I79_000753 (Sodium/potassium-transporting ATPase subunit beta), Cricetulus griseus [G3GSY1]

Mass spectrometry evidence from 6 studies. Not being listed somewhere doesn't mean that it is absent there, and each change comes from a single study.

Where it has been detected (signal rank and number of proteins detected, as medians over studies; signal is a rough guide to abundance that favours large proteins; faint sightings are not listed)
CHO-K1GS cells — no. 610 of 4700 (1 study)
CHO-K1 cells — no. 770 of 4400 (3 studies, 700 to 1700)
V79 cells — no. 810 of 2200 (1 study)

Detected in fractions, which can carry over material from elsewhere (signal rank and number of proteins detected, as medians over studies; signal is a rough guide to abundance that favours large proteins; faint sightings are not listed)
CHO cells, subcellular fractions pooled — no. 400 of 4600 (1 study)

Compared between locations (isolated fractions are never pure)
small extracellular vesicles vs microvesicles, late death phase [Cricetulus griseus CHO-K1 cells]: quantified only in MV late death (n=2)